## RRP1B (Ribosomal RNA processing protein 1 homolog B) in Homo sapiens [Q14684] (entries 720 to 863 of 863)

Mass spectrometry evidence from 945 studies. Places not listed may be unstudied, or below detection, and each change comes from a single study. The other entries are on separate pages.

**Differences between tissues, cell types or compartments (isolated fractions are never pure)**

neurites vs somata, wild-type ZNF804A — Homo sapiens iPSC-derived cortical neurons — 3.8-fold lower (n=5)
KURAMOCHI vs NIHOVCAR3 cells — Homo sapiens — 1.6-fold lower (n=6)
CD44-negative GLAST-negative oligodendrocyte-like cells vs CD44-positive GLAST-positive astrocyte-like cells — sorted cells of the IDH1-mutant astrocytoma-derived line LGG275 after growth factor withdrawal — 1.6-fold higher (n=3)
liver sinusoidal endothelial cells vs hepatocytes — Homo sapiens — 8.6-fold higher (n=3)
MCF-7 vs HEK293 cells — Homo sapiens — 2.6-fold lower (n=3)
nucleus vs whole cell input — human neural stem cells — 1.8-fold higher (n=4)
nucleus vs cytosol — human neural stem cells — 1.8-fold higher (n=4)
hSYN1::dTomato+ neurons vs SOX2::EGFP+ progenitors at day 40 — Homo sapiens — 1.3-fold lower (n=3)
PC3 vs 22RV1 cells, both vehicle controls in full medium — Homo sapiens — 4.5-fold higher (n=2)

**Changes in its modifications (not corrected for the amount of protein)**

K38 acetylation (Q14684): HDAC3 knockout with catalytically inactive HDAC3 vs wild type — human HAP1 cells — 1.3-fold higher (n=3)
K632 acetylation (Q14684): HDAC3 knockout with catalytically inactive HDAC3 vs wild type — human HAP1 cells — 1.3-fold higher (n=3)
K741 acetylation (Q14684): HDAC3 knockout with catalytically inactive HDAC3 vs wild type — human HAP1 cells — 1.3-fold higher (n=3)
K741 acetylation (Q14684): KANSL2 knockout vs wild type — human JJN3 multiple myeloma cells — 1.6-fold higher (n=4)
S245 phosphorylation (Q14684): okadaic acid vs untreated — human retinal pigment epithelial cells — 1.4-fold lower (n=3)
S245 phosphorylation (Q14684): DYRK1B-SFB overexpression (doxycycline, 36 h) vs DYRK1B control line — human RPE1 epithelial cells — 1.4-fold lower (n=2)
S245 phosphorylation (Q14684): 4 days vs 0 min of differentiation — human pluripotent stem cells differentiating into cerebral organoids — 1.4-fold lower (n=4)
S245 phosphorylation (Q14684): 8 days vs 0 min of differentiation — human pluripotent stem cells differentiating into cerebral organoids — 1.6-fold lower (n=4)
S245 phosphorylation (Q14684): LB-100 (4 µM, 12 h) vs untreated — human SW-480 colorectal adenocarcinoma cells — 1.7-fold higher (n=4)
S245 phosphorylation (Q14684): MRTX1257 (72 h) vs DMSO — human SW837 colorectal cancer cells — 2.1-fold lower (n=4)
S245 phosphorylation (Q14684): hypoxia and glucose deprivation vs normoxia and glucose-replete — human T24 bladder cancer cells — 2.5-fold higher (n=3)
S350 phosphorylation (Q14684): 10 µM KBU2046 (4 h) vs vehicle — human PC3 prostate cancer cells — 1.4-fold lower (n=3)
S350 phosphorylation (Q14684): okadaic acid vs untreated — human retinal pigment epithelial cells — 1.4-fold lower (n=3)
S392 phosphorylation (Q14684): DYRK1A(WT)-SFB overexpression vs parental — human RPE-1 retinal pigment epithelial cells — 1.6-fold lower (n=4)
S392 phosphorylation (Q14684): additional 10% serum (10 min) vs untreated — human SU-DHL-4 cells — 41-fold higher (n=4)
S452 phosphorylation (Q14684): 2 µM rosiglitazone vs solvent control — differentiated human SGBS adipocytes at day 12 — 1.8-fold higher (n=4)
S452 phosphorylation (Q14684): differentiated adipocytes (solvent) vs preadipocytes — differentiated human SGBS adipocytes at day 12 vs human SGBS preadipocytes — quantified only in solvent (n=4)
S452 phosphorylation (Q14684): LB-100 (4 µM, 12 h) vs untreated — human SW-480 colorectal adenocarcinoma cells — 3.6-fold higher (n=4)
S453 phosphorylation (Q14684): LB-100 (4 µM, 12 h) vs untreated — human SW-480 colorectal adenocarcinoma cells — 2.1-fold higher (n=4)
S458 phosphorylation (Q14684): CT45 siRNA vs control siRNA, untreated — human 59M ovarian cancer cells — 1.8-fold lower (n=4)
S458 phosphorylation (Q14684): CT45 siRNA vs control siRNA, carboplatin — human 59M ovarian cancer cells — quantified only in siCtrl carboplatin (n=4)
S458 phosphorylation (Q14684): 10% serum (10 min) vs untreated — human HaCaT cells — 1.7-fold lower (n=4)
S458 phosphorylation (Q14684): cisplatin for 24 h vs untreated, V5 control cells — human OVCAR5 ovarian cancer cells — 2.1-fold higher (n=4)
S458 phosphorylation (Q14684): 2 µM rosiglitazone vs solvent control — differentiated human SGBS adipocytes at day 12 — 1.6-fold higher (n=4)
S458 phosphorylation (Q14684): differentiated adipocytes (solvent) vs preadipocytes — differentiated human SGBS adipocytes at day 12 vs human SGBS preadipocytes — 8-fold higher (n=4)
S458 phosphorylation (Q14684): 10 µM L41 (72 h) vs untreated — human U251 glioblastoma cells — 2.5-fold lower (n=4)
S458 phosphorylation (Q14684): hypertonic shock for 5 min vs untreated control — human WTC11 induced pluripotent stem cells in pluripotency medium — 3.8-fold higher (n=4)
S513 phosphorylation (Q14684): hypoxia and glucose deprivation vs normoxia and glucose-replete — human 5637 bladder cancer cells — quantified only in 5637 normoxia (n=3)
S513 phosphorylation (Q14684): orthochromatic stage vs polychromatophilic stage — FACS-sorted erythroid cells from in vitro differentiation of human CD34+ hematopoietic stem and progenitor cells — 1.7-fold lower (n=4)
S513 phosphorylation (Q14684): MRTX1257 (24 h) vs DMSO — human NCI-H358 lung cancer cells — 1.6-fold lower (n=4)
S513 phosphorylation (Q14684): calcium ionophore-derived EVs (30 min) vs PBS — human HMEC-1 microvascular endothelial cells — 1.6-fold higher (n=3)
S513 phosphorylation (Q14684): MRTX1257 (24 h) vs DMSO — human MIA PaCa-2 pancreatic cancer cells — 2.4-fold lower (n=4)
S513 phosphorylation (Q14684): cisplatin for 24 h vs untreated, V5 control cells — human OVCAR5 ovarian cancer cells — 1.7-fold lower (n=4)
S513 phosphorylation (Q14684): cisplatin for 24 h vs untreated, V5-CT45 cells — human OVCAR5 ovarian cancer cells — 2-fold lower (n=4)
S513 phosphorylation (Q14684): vvDD-IL2 vaccinia virus infection vs mock — human PANC-1 pancreatic carcinoma cells — 1.6-fold lower (n=4)
S513 phosphorylation (Q14684): USP7 inhibitor (2 h) vs untreated — human retinal pigment epithelial cells — 1.6-fold lower (n=3)
S513 phosphorylation (Q14684): USP7 inhibitor (4 h) vs untreated — human retinal pigment epithelial cells — 1.6-fold lower (n=2)
S513 phosphorylation (Q14684): okadaic acid vs untreated — human retinal pigment epithelial cells — 1.4-fold lower (n=3)
S513 phosphorylation (Q14684): DYRK1B-SFB overexpression (doxycycline, 36 h) vs DYRK1B control line — human RPE1 epithelial cells — 1.3-fold higher (n=2)
S513 phosphorylation (Q14684): 8 days vs 0 min of differentiation — human pluripotent stem cells differentiating into cerebral organoids — 1.6-fold lower (n=4)
S513 phosphorylation (Q14684): MRTX1257 (24 h) vs DMSO — human SW837 colorectal cancer cells — 1.4-fold lower (n=4)
S513 phosphorylation (Q14684): MRTX1257 (72 h) vs DMSO — human SW837 colorectal cancer cells — 1.5-fold lower (n=4)
S513 phosphorylation (Q14684): 10 µM L41 (72 h) vs untreated — human U251 glioblastoma cells — 1.5-fold lower (n=4)
S513 phosphorylation (Q14684): 10 µM ALGERNON (72 h) vs untreated — human U251 glioblastoma cells — 1.7-fold higher (n=4)
S579 phosphorylation (Q14684): 10% serum (10 min) vs untreated — human cardiac myocytes (HCM) in culture — 1.9-fold lower (n=4)
S706 phosphorylation (Q14684): hypoxia and glucose deprivation vs normoxia and glucose-replete — human 5637 bladder cancer cells — quantified only in 5637 normoxia (n=3)
S706 phosphorylation (Q14684): HBSS starvation (1 h) vs fed DMEM — human A549 cells — 1.7-fold lower (n=6)
S706 phosphorylation (Q14684): RICTOR shRNA vs scrambled shRNA, both not irradiated — human ACHN kidney cancer cells with RICTOR shRNA vs human ACHN kidney cancer cells with scrambled shRNA — 1.8-fold higher (n=4)
S706 phosphorylation (Q14684): RICTOR shRNA vs scrambled shRNA, both after ionizing irradiation — human ACHN kidney cancer cells with RICTOR shRNA vs human ACHN kidney cancer cells with scrambled shRNA — 2.6-fold higher (n=4)
S706 phosphorylation (Q14684): 30 min anti-IgM stimulation vs unstimulated, both with DMSO solvent — human BL-2 Burkitt lymphoma cells — 1.4-fold higher (n=2)
S706 phosphorylation (Q14684): 10% serum (10 min) vs untreated — human cardiac myocytes (HCM) in culture — 5.1-fold higher (n=4)
S706 phosphorylation (Q14684): VEGFA (15 min) vs untreated — human coronary artery endothelial cells in culture — 7.4-fold higher (n=4)
S706 phosphorylation (Q14684): 10% serum (10 min) vs untreated — human DLD-1 cells — 1.9-fold higher (n=4)
S706 phosphorylation (Q14684): Salmonella infection (30 min) vs uninfected — human HCT116 cells — 2.3-fold higher (n=3)
S706 phosphorylation (Q14684): Salmonella infection for 2 h vs 30 min — human HCT116 cells — 1.5-fold lower (n=3)
S706 phosphorylation (Q14684): FGF4 (1 h) vs untreated — human MCF-7 breast cancer cells — 2-fold higher (n=3)
S706 phosphorylation (Q14684): MRTX1257 (24 h) vs DMSO — human MIA PaCa-2 pancreatic cancer cells — 1.5-fold lower (n=4)
S706 phosphorylation (Q14684): 10% serum (10 min) vs untreated — human MIA PaCa-2 cells — 1.5-fold higher (n=4)
S706 phosphorylation (Q14684): copanlisib plus subasumstat (24 h) vs vehicle control (24 h) — human pancreatic ductal adenocarcinoma cells — 1.8-fold lower (n=3)
S706 phosphorylation (Q14684): USP7 inhibitor (2 h) vs untreated — human retinal pigment epithelial cells — 1.4-fold higher (n=3)
S706 phosphorylation (Q14684): USP7 inhibitor (4 h) vs untreated — human retinal pigment epithelial cells — 1.7-fold higher (n=2)
S706 phosphorylation (Q14684): 4 days vs 0 min of differentiation — human pluripotent stem cells differentiating into cerebral organoids — 1.8-fold lower (n=4)
S706 phosphorylation (Q14684): 8 days vs 0 min of differentiation — human pluripotent stem cells differentiating into cerebral organoids — 2.1-fold lower (n=4)
S706 phosphorylation (Q14684): 10 µM ALGERNON (72 h) vs untreated — human U251 glioblastoma cells — 2.3-fold higher (n=4)
S731 phosphorylation (Q14684): activation for 15 min vs unstimulated — human Jurkat T cells — 2.4-fold higher (n=3)
S731 phosphorylation (Q14684): activation for 6 h vs unstimulated — human Jurkat T cells — 3.7-fold higher (n=3)
S731 phosphorylation (Q14684): activation for 18 h vs unstimulated — human Jurkat T cells — 2.3-fold lower (n=3)
S732 phosphorylation (Q14684): hypoxia and glucose deprivation vs normoxia and glucose-replete — human 5637 bladder cancer cells — 2.6-fold lower (n=3)
S732 phosphorylation (Q14684): carboplatin vs untreated, control siRNA — human 59M ovarian cancer cells — 6.2-fold lower (n=4)
S732 phosphorylation (Q14684): CT45 siRNA vs control siRNA, carboplatin — human 59M ovarian cancer cells — 6.5-fold higher (n=4)
S732 phosphorylation (Q14684): 10% serum (10 min) vs untreated — human cardiac myocytes (HCM) in culture — 1.5-fold higher (n=4)
S732 phosphorylation (Q14684): MRTX1257 (24 h) vs DMSO — human NCI-H358 lung cancer cells — 2.3-fold lower (n=4)
S732 phosphorylation (Q14684): cardiac progenitor cell EVs (30 min) vs PBS — human HMEC-1 microvascular endothelial cells — 1.9-fold higher (n=3)
S732 phosphorylation (Q14684): calcium ionophore-derived EVs (30 min) vs PBS — human HMEC-1 microvascular endothelial cells — 1.6-fold higher (n=3)
S732 phosphorylation (Q14684): activation for 15 min vs unstimulated — human Jurkat T cells — 1.8-fold higher (n=3)
S732 phosphorylation (Q14684): activation for 18 h vs unstimulated — human Jurkat T cells — 1.8-fold higher (n=3)
S732 phosphorylation (Q14684): MRTX1257 (24 h) vs DMSO — human MIA PaCa-2 pancreatic cancer cells — 2.4-fold lower (n=4)
S732 phosphorylation (Q14684): USP7 inhibitor (4 h) vs untreated — human retinal pigment epithelial cells — 1.3-fold lower (n=2)
S732 phosphorylation (Q14684): DYRK1B-SFB overexpression (doxycycline, 36 h) vs DYRK1B control line — human RPE1 epithelial cells — 1.4-fold lower (n=2)
S732 phosphorylation (Q14684): DYRK1A(WT)-SFB overexpression vs parental — human RPE-1 retinal pigment epithelial cells — 2.1-fold lower (n=4)
S732 phosphorylation (Q14684): kinase-dead DYRK1A(K188R)-SFB vs wild-type DYRK1A-SFB overexpression — human RPE-1 retinal pigment epithelial cells — 1.8-fold higher (n=4)
S732 phosphorylation (Q14684): SCF (30 min) vs untreated — human skin-derived mast cells cultured from skin — 1.7-fold higher (n=3)
S732 phosphorylation (Q14684): SCF (30 min) vs untreated — human skin-derived mast cells cultured from foreskin tissue — 1.7-fold higher (n=3)
S732 phosphorylation (Q14684): 8 days vs 0 min of differentiation — human pluripotent stem cells differentiating into cerebral organoids — 1.5-fold lower (n=4)
S732 phosphorylation (Q14684): MRTX1257 (24 h) vs DMSO — human SW837 colorectal cancer cells — 1.6-fold lower (n=4)
S732 phosphorylation (Q14684): ETC-159 (56 h) vs vehicle — orthotopic xenograft tumours of human HPAF-II pancreatic cancer cells in NSG mice — 3.1-fold lower (n=5)
S735 phosphorylation (Q14684): orthochromatic stage vs polychromatophilic stage — FACS-sorted erythroid cells from in vitro differentiation of human CD34+ hematopoietic stem and progenitor cells — 5.1-fold lower (n=4)
S735 phosphorylation (Q14684): Salmonella infection (30 min) vs uninfected — human HCT116 cells — 1.6-fold higher (n=3)
S735 phosphorylation (Q14684): Salmonella infection for 2 h vs 30 min — human HCT116 cells — 2.6-fold lower (n=3)
S735 phosphorylation (Q14684): 10% serum (10 min) vs untreated — human HepG2 cells — 2.7-fold lower (n=4)
S735 phosphorylation (Q14684): doxycycline-induced KRAS G12D vs vehicle — human iPSC-derived alveolar epithelial type 2 cells carrying doxycycline-inducible KRAS G12D — 1.3-fold higher (n=4)
S735 phosphorylation (Q14684): SCF (8 min) vs untreated — human skin-derived mast cells cultured from skin — quantified only in SCF 8 min (n=3)
S735 phosphorylation (Q14684): SCF (30 min) vs untreated — human skin-derived mast cells cultured from skin — quantified only in SCF 30 min (n=3)
S735 phosphorylation (Q14684): SCF (8 min) vs untreated — human skin-derived mast cells cultured from foreskin tissue — quantified only in SCF 8 min (n=3)
S735 phosphorylation (Q14684): SCF (30 min) vs untreated — human skin-derived mast cells cultured from foreskin tissue — quantified only in SCF 30 min (n=3)
S736 phosphorylation (Q14684): CT45 siRNA vs control siRNA, carboplatin — human 59M ovarian cancer cells — 15-fold higher (n=4)
S736 phosphorylation (Q14684): rapamycin vs DMSO, both with anti-IgM — human BL-2 Burkitt lymphoma cells — 3.3-fold lower (n=2)
S736 phosphorylation (Q14684): 10% serum (10 min) vs untreated — human BT-474 cells — 1.7-fold higher (n=4)
S736 phosphorylation (Q14684): 10% serum (10 min) vs untreated — human cardiac myocytes (HCM) in culture — 11-fold higher (n=4)
S736 phosphorylation (Q14684): 10% serum (10 min) vs untreated — human DLD-1 cells — 3.4-fold higher (n=4)
S736 phosphorylation (Q14684): orthochromatic stage vs polychromatophilic stage — FACS-sorted erythroid cells from in vitro differentiation of human CD34+ hematopoietic stem and progenitor cells — 3.1-fold lower (n=4)
S736 phosphorylation (Q14684): MRTX1257 (24 h) vs DMSO — human NCI-H358 lung cancer cells — 3.3-fold lower (n=4)
S736 phosphorylation (Q14684): 10% serum (10 min) vs untreated — human HaCaT cells — 140-fold higher (n=4)
S736 phosphorylation (Q14684): 10% serum (10 min) vs untreated — human HepG2 cells — 1.9-fold higher (n=4)
S736 phosphorylation (Q14684): 10% serum (10 min) vs untreated — human MIA PaCa-2 cells — 1.9-fold higher (n=4)
S736 phosphorylation (Q14684): 10% serum (10 min) vs untreated — human ML-1 cells — 12-fold higher (n=4)
S736 phosphorylation (Q14684): vvDD-IL2 vaccinia virus infection vs mock — human PANC-1 pancreatic carcinoma cells — 1.4-fold lower (n=4)
S736 phosphorylation (Q14684): USP7 inhibitor (4 h) vs untreated — human retinal pigment epithelial cells — 1.4-fold lower (n=2)
S736 phosphorylation (Q14684): DYRK1B-SFB overexpression (doxycycline, 36 h) vs DYRK1B control line — human RPE1 epithelial cells — 1.8-fold lower (n=2)
S736 phosphorylation (Q14684): DYRK1A(WT)-SFB overexpression vs parental — human RPE-1 retinal pigment epithelial cells — 2.1-fold lower (n=4)
S736 phosphorylation (Q14684): kinase-dead DYRK1A(K188R)-SFB vs wild-type DYRK1A-SFB overexpression — human RPE-1 retinal pigment epithelial cells — 1.9-fold higher (n=4)
S736 phosphorylation (Q14684): SCF (8 min) vs untreated — human skin-derived mast cells cultured from skin — quantified only in SCF 8 min (n=3)
S736 phosphorylation (Q14684): SCF (8 min) vs untreated — human skin-derived mast cells cultured from foreskin tissue — quantified only in SCF 8 min (n=3)
S736 phosphorylation (Q14684): 4 days vs 0 min of differentiation — human pluripotent stem cells differentiating into cerebral organoids — 2-fold lower (n=4)
S736 phosphorylation (Q14684): ETC-159 (56 h) vs vehicle — orthotopic xenograft tumours of human HPAF-II pancreatic cancer cells in NSG mice — 3.1-fold lower (n=5)
T451 phosphorylation (Q14684): LB-100 (4 µM, 12 h) vs untreated — human SW-480 colorectal adenocarcinoma cells — 4-fold higher (n=4)
T454 phosphorylation (Q14684): LB-100 (4 µM, 12 h) vs untreated — human SW-480 colorectal adenocarcinoma cells — 3.7-fold higher (n=4)
T515 phosphorylation (Q14684): copanlisib (24 h) vs vehicle control (24 h) — human pancreatic ductal adenocarcinoma cells — 2.2-fold lower (n=3)
T515 phosphorylation (Q14684): copanlisib plus subasumstat (24 h) vs vehicle control (24 h) — human pancreatic ductal adenocarcinoma cells — 1.7-fold lower (n=3)
T515 phosphorylation (Q14684): 10 µM KBU2046 (4 h) vs vehicle — human PC3 prostate cancer cells — 1.8-fold lower (n=3)
T677 phosphorylation (Q14684): LB-100 (4 µM, 12 h) vs untreated — human SW-480 colorectal adenocarcinoma cells — 3.4-fold higher (n=4)
T728 phosphorylation (Q14684): hypoxia and glucose deprivation vs normoxia and glucose-replete — human 5637 bladder cancer cells — 2.7-fold lower (n=3)
T728 phosphorylation (Q14684): HBSS starvation (1 h) vs fed DMEM — human A549 cells — 1.9-fold higher (n=6)
T728 phosphorylation (Q14684): 10% serum (10 min) vs untreated — human BT-474 cells — 2.1-fold lower (n=4)
T728 phosphorylation (Q14684): 10% serum (10 min) vs untreated — human cardiac myocytes (HCM) in culture — 4.1-fold lower (n=4)
T728 phosphorylation (Q14684): 10% serum (10 min) vs untreated — human DLD-1 cells — 2-fold lower (n=4)
T728 phosphorylation (Q14684): orthochromatic stage vs polychromatophilic stage — FACS-sorted erythroid cells from in vitro differentiation of human CD34+ hematopoietic stem and progenitor cells — 4.2-fold lower (n=4)
T728 phosphorylation (Q14684): 10% serum (10 min) vs untreated — human HaCaT cells — 1.7-fold lower (n=4)
T728 phosphorylation (Q14684): Salmonella infection (2 h) vs uninfected — human HCT116 cells — 1.6-fold higher (n=3)
T728 phosphorylation (Q14684): 10% serum (10 min) vs untreated — human HepG2 cells — 2.3-fold lower (n=4)
T728 phosphorylation (Q14684): 10% serum (10 min) vs untreated — human MIA PaCa-2 cells — 1.6-fold lower (n=4)
T728 phosphorylation (Q14684): 10% serum (10 min) vs untreated — human ML-1 cells — 4.1-fold lower (n=4)
T728 phosphorylation (Q14684): LB-100 (4 µM, 12 h) vs untreated — human SW-480 colorectal adenocarcinoma cells — 2.5-fold higher (n=4)
T728 phosphorylation (Q14684): ionizing irradiation vs untreated, urea lysis — human U2OS osteosarcoma cells — 2.1-fold lower (n=3)
T747 phosphorylation (Q14684): 30 min anti-IgM stimulation vs unstimulated, both with DMSO solvent — human BL-2 Burkitt lymphoma cells — 3.6-fold lower (n=2)